Sus scrofa SEMA7A Semaphorin 7A (John Milton Hagen blood group) [A0A8W4FHQ7]

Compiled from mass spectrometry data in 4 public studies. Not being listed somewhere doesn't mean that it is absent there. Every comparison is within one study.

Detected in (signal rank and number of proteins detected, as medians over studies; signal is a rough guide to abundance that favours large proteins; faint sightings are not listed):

- cerebrospinal fluid [rank 160 of 740 (1 study)]
- anterior pituitary cells [rank 1100 of 6400 (1 study)]
- lung [rank 2900 of 4600 (1 study)]

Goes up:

- blood plasma of female Yorkshire pigs depleted of abundant proteins, 36 h into the experiment; abdominal sepsis with early APRV vs sham laparotomy: 2-fold (n=4)